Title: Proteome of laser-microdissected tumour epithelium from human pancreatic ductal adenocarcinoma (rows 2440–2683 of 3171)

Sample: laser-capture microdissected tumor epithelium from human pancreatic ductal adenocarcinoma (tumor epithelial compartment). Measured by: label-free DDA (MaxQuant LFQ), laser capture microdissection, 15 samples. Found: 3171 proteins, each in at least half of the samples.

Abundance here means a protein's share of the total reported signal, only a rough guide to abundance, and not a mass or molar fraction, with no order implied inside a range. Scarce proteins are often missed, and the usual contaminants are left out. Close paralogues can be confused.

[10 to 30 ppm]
• AACS Acetoacetyl-CoA synthetase
• AARS2 Alanine--tRNA ligase, mitochondrial
• ABCF2 ATP-binding cassette sub-family F member 2
• ABHD12 Lysophosphatidylserine lipase ABHD12
• ACAT2 Acetyl-CoA acetyltransferase, cytosolic
• ACP2 Lysosomal acid phosphatase
• ADSL Adenylosuccinate lyase
• ALDH3B1/ALDH3B2 Aldehyde dehydrogenase family 3 member B1
• ANKRD22 Ankyrin repeat domain-containing protein 22
• ANPEP Aminopeptidase N
• APPL2 DCC-interacting protein 13-beta
• ARFIP2 Arfaptin-2
• ASH2L Set1/Ash2 histone methyltransferase complex subunit ASH2
• ASMTL Probable bifunctional dTTP/UTP pyrophosphatase/methyltransferase protein
• ATG7 Ubiquitin-like modifier-activating enzyme ATG7
• ATP6AP2 Renin receptor
• ATP6V1C1 V-type proton ATPase subunit C 1
• ATP6V1D V-type proton ATPase subunit D
• ATP6V1H V-type proton ATPase subunit H
• ATXN10 Ataxin-10
• AZU1 Azurocidin
• BAIAP2 BAR/IMD domain-containing adapter protein 2
• BCKDHB 2-oxoisovalerate dehydrogenase subunit beta, mitochondrial
• BDH1 D-beta-hydroxybutyrate dehydrogenase, mitochondrial
• BIN1 Myc box-dependent-interacting protein 1
• BRI3BP BRI3-binding protein
• BTF3 Transcription factor BTF3
• BTF3L4 Transcription factor BTF3 homolog 4
• BYSL Bystin
• C1R Complement C1r subcomponent
• C6 Complement component C6
• C8A Complement component C8 alpha chain
• CAMP Cathelicidin antimicrobial peptide
• CASP6 Caspase-6
• CAVIN3 Caveolae-associated protein 3
• CBX5 Chromobox protein homolog 5
• CCDC93 Coiled-coil domain-containing protein 93
• CDCP1 CUB domain-containing protein 1
• CEBPZ CCAAT/enhancer-binding protein zeta
• CES1/CES1P1 Liver carboxylesterase 1
• CLCC1 Chloride channel CLIC-like protein 1
• CLPB Mitochondrial disaggregase
• CLPTM1 Putative lipid scramblase CLPTM1
• CLPTM1L Lipid scramblase CLPTM1L
• CNBP CCHC-type zinc finger nucleic acid binding protein
• CNNM3 Metal transporter CNNM3
• COG6 Conserved oligomeric Golgi complex subunit 6
• COL15A1 Collagen alpha-1(XV) chain
• COPS5 COP9 signalosome complex subunit 5
• COQ5 2-methoxy-6-polyprenyl-1,4-benzoquinol methylase, mitochondrial
• CSTF3 Cleavage stimulation factor subunit 3
• CTPS1 CTP synthase 1
• CUL2 Cullin-2
• CUL5 Cullin-5
• CYP51A1 Lanosterol 14-alpha demethylase
• CZIB CXXC motif containing zinc binding protein
• DCTN4 Dynactin subunit 4
• DCUN1D1 DCN1-like protein 1
• DDX27 Probable ATP-dependent RNA helicase DDX27
• DHRS4/DHRS4L1 Dehydrogenase/reductase SDR family member 4
• DHRS7B Dehydrogenase/reductase SDR family member 7B
• DHX30 ATP-dependent RNA helicase DHX30
• DOCK1 Dedicator of cytokinesis protein 1
• DUT Deoxyuridine 5'-triphosphate nucleotidohydrolase, mitochondrial
• EEF1A2 Elongation factor 1-alpha 2
• EFEMP2 EGF-containing fibulin-like extracellular matrix protein 2
• EIF3M Eukaryotic translation initiation factor 3 subunit M
• ELMO3 Engulfment and cell motility protein 3
• EML3 Echinoderm microtubule-associated protein-like 3
• ERAP2 Endoplasmic reticulum aminopeptidase 2
• EXOSC7 Exosome complex component RRP42
• FAM3D Protein FAM3D
• FAM91A1/LINC00869 Protein FAM91A1
• FARP1 FERM, ARHGEF and pleckstrin domain-containing protein 1
• FGD4 FYVE, RhoGEF and PH domain-containing protein 4
• FKBP5 Peptidyl-prolyl cis-trans isomerase FKBP5
• FNDC3A Fibronectin type-III domain-containing protein 3A
• FUT8 Alpha-(1,6)-fucosyltransferase
• GALK2 N-acetylgalactosamine kinase
• GALNT6/GALNT3 Polypeptide N-acetylgalactosaminyltransferase 6
• GCLC Glutamate--cysteine ligase catalytic subunit
• GDPD3 Lysophospholipase D GDPD3
• GGH Gamma-glutamyl hydrolase
• GGT1/GGT2P/GGT3P Glutathione hydrolase 1 proenzyme
• GLYR1 Cytokine-like nuclear factor N-PAC
• GMFG Glia maturation factor gamma
• GNE Bifunctional UDP-N-acetylglucosamine 2-epimerase/N-acetylmannosamine kinase
• GNL1 Guanine nucleotide-binding protein-like 1
• GPX3 Glutathione peroxidase 3
• H1-0 Histone H1.0
• H1-10 Histone H1.10
• HAL Histidine ammonia-lyase
• HINT3 Adenosine 5'-monophosphoramidase HINT3
• HLA-DPA1 HLA class II histocompatibility antigen, DP alpha 1 chain
• HLA-F HLA class I histocompatibility antigen, alpha chain F
• HTRA2 Serine protease HTRA2, mitochondrial
• IFI35 Interferon-induced 35 kDa protein
• IGHG4 Immunoglobulin heavy constant gamma 4
• IGHV3-74 Immunoglobulin heavy variable 3-74
• IGHV4-61/IGHV4-59/IGHV4-34/… Immunoglobulin heavy variable 4-61
• IKBKG NF-kappa-B essential modulator
• IPO9 Importin-9
• ITPA Inosine triphosphate pyrophosphatase
• KCTD14 BTB/POZ domain-containing protein KCTD14
• KDSR 3-ketodihydrosphingosine reductase
• LIG3 DNA ligase 3
• LNPK Endoplasmic reticulum junction formation protein lunapark
• LRATD2 Protein LRATD2
• LRG1 Leucine-rich alpha-2-glycoprotein
• LRRC57 Leucine-rich repeat-containing protein 57
• LYAR Cell growth-regulating nucleolar protein
• MAPK14 Mitogen-activated protein kinase 14
• MCM7 DNA replication licensing factor MCM7
• ME1 NADP-dependent malic enzyme
• MFGE8 Lactadherin
• MGAT2 Alpha-1,6-mannosyl-glycoprotein 2-beta-N-acetylglucosaminyltransferase
• MGMT Methylated-DNA--protein-cysteine methyltransferase
• MPI Mannose-6-phosphate isomerase
• MRPL1 Large ribosomal subunit protein uL1m
• MRPL50 Large ribosomal subunit protein mL50
• MRPS34 Small ribosomal subunit protein mS34
• MRPS7 Small ribosomal subunit protein uS7m
• MTM1 Myotubularin
• MX2 Interferon-induced GTP-binding protein Mx2
• MYBBP1A Myb-binding protein 1A
• MZB1 Marginal zone B- and B1-cell-specific protein
• NBEAL2 Neurobeachin-like protein 2
• NCF4 Neutrophil cytosol factor 4
• NCK2 Cytoplasmic protein NCK2
• NDUFA12 NADH dehydrogenase [ubiquinone] 1 alpha subcomplex subunit 12
• NDUFS6 NADH dehydrogenase [ubiquinone] iron-sulfur protein 6, mitochondrial
• NDUFS7 NADH dehydrogenase [ubiquinone] iron-sulfur protein 7, mitochondrial
• NFS1 Cysteine desulfurase
• NHERF2 Na(+)/H(+) exchange regulatory cofactor NHE-RF2
• NIBAN1 Protein Niban 1
• NIF3L1 NIF3-like protein 1
• NRDC Nardilysin
• NUDT4/NUDT11/NUDT10 Diphosphoinositol polyphosphate phosphohydrolase 2
• NUFIP2 FMR1-interacting protein NUFIP2
• NUP35 Nucleoporin NUP35
• NUP50 Nuclear pore complex protein Nup50
• OSBPL3 Oxysterol-binding protein-related protein 3
• OSBPL8 Oxysterol-binding protein-related protein 8
• OSGEP tRNA N6-adenosine threonylcarbamoyltransferase
• OXA1L Mitochondrial inner membrane protein OXA1L
• P3H1 Prolyl 3-hydroxylase 1
• PDCD5 Programmed cell death protein 5
• PDK3/PDK1 [Pyruvate dehydrogenase (acetyl-transferring)] kinase isozyme 3, mitochondrial
• PEX14 Peroxisomal membrane protein PEX14
• PFDN5 Prefoldin subunit 5
• PGLYRP2 N-acetylmuramoyl-L-alanine amidase
• PLAA Phospholipase A-2-activating protein
• PLEKHA5 Pleckstrin homology domain-containing family A member 5
• PMPCA Mitochondrial-processing peptidase subunit alpha
• PODXL Podocalyxin
• POLDIP3 Polymerase delta-interacting protein 3
• POLR1C DNA-directed RNA polymerases I and III subunit RPAC1
• PPAT Amidophosphoribosyltransferase
• PPIL3 Peptidyl-prolyl cis-trans isomerase-like 3
• PPP4R2 Serine/threonine-protein phosphatase 4 regulatory subunit 2
• PPP6C Serine/threonine-protein phosphatase 6 catalytic subunit
• PRKCA/PRKCG Protein kinase C alpha type
• PROM1 Prominin-1
• PRPF3 U4/U6 small nuclear ribonucleoprotein Prp3
• PRPF31 U4/U6 small nuclear ribonucleoprotein Prp31
• PRPF38A Pre-mRNA-splicing factor 38A
• PRRC2C Protein PRRC2C
• PSMB10 Proteasome subunit beta type-10
• PTPA Serine/threonine-protein phosphatase 2A activator
• RAB43 Ras-related protein Rab-43
• RAP1A Ras-related protein Rap-1A
• RAP2B/RAP2A Ras-related protein Rap-2b
• RAVER1 Ribonucleoprotein PTB-binding 1
• RBM28 RNA-binding protein 28
• RBP4 Retinol-binding protein 4
• RIPK1 Receptor-interacting serine/threonine-protein kinase 1
• RNASE3 Eosinophil cationic protein
• RNMT mRNA cap guanine-N(7) methyltransferase
• RP2 Protein XRP2
• RPA3 Replication protein A 14 kDa subunit
• RPL29 Large ribosomal subunit protein eL29
• RRAGA/RRAGB Ras-related GTP-binding protein A
• RRAGC/RRAGD Ras-related GTP-binding protein C
• RTF1 RNA polymerase-associated protein RTF1 homolog
• S100A16 Protein S100-A16
• SAE1 SUMO-activating enzyme subunit 1
• SCYL1 N-terminal kinase-like protein
• SDR16C5 Epidermal retinol dehydrogenase 2
• SERPINA4 Kallistatin
• SGTA Small glutamine-rich tetratricopeptide repeat-containing protein alpha
• SH2D4A SH2 domain-containing protein 4A
• SLC12A7/SLC12A5 Solute carrier family 12 member 7
• SLC16A1 Monocarboxylate transporter 1
• SLC1A5 Neutral amino acid transporter B(0)
• SLC35A2 UDP-galactose translocator
• SLC44A2 Choline transporter-like protein 2
• SMAD2 Mothers against decapentaplegic homolog 2
• SMNDC1 Survival of motor neuron-related-splicing factor 30
• SOD3 Extracellular superoxide dismutase [Cu-Zn]
• SORBS1 Sorbin and SH3 domain-containing protein 1
• SPATA20 Spermatogenesis-associated protein 20
• SPINT2 Kunitz-type protease inhibitor 2
• SPON1 Spondin-1
• SPRYD4 SPRY domain-containing protein 4
• STAM2 Signal transducing adapter molecule 2
• STAMBP STAM-binding protein
• STAT5B Signal transducer and activator of transcription 5B
• STK38L Serine/threonine-protein kinase 38-like
• STX5 Syntaxin-5
• SULT1B1 Sulfotransferase 1B1
• TAF15 TATA-binding protein-associated factor 2N
• TBC1D15 TBC1 domain family member 15
• TBL3 Transducin beta-like protein 3
• THYN1 Thymocyte nuclear protein 1
• TMBIM1 Protein lifeguard 3
• TMEM11 Transmembrane protein 11, mitochondrial
• TMEM30A Cell cycle control protein 50A
• TMEM87B Transmembrane protein 87B
• TNFAIP2 Tumor necrosis factor alpha-induced protein 2
• TNS3 Tensin-3
• TOMM34 Mitochondrial import receptor subunit TOM34
• TPMT Thiopurine S-methyltransferase
• TRAPPC3 Trafficking protein particle complex subunit 3
• TRIM21 E3 ubiquitin-protein ligase TRIM21
• TRIP6 Thyroid receptor-interacting protein 6
• TRMT112 Multifunctional methyltransferase subunit TRM112-like protein
• TSPAN6 Tetraspanin-6
• UBA3 NEDD8-activating enzyme E1 catalytic subunit
• UBLCP1 Ubiquitin-like domain-containing CTD phosphatase 1
• UBXN4 UBX domain-containing protein 4
• UNC13D Protein unc-13 homolog D
• USP15 Ubiquitin carboxyl-terminal hydrolase 15
• VBP1 Prefoldin subunit 3
• VPS16 Vacuolar protein sorting-associated protein 16 homolog
• VPS28 Vacuolar protein sorting-associated protein 28 homolog
• VPS36 Vacuolar protein-sorting-associated protein 36
• VSIG2 V-set and immunoglobulin domain-containing protein 2
• WBP11 WW domain-binding protein 11
• WDR44 WD repeat-containing protein 44
• WFS1 Wolframin
• ZC3H11A Zinc finger CCCH domain-containing protein 11A
• ZC3H18 Zinc finger CCCH domain-containing protein 18
• ZFR Zinc finger RNA-binding protein
• ZG16B Pancreatic adenocarcinoma up-regulated factor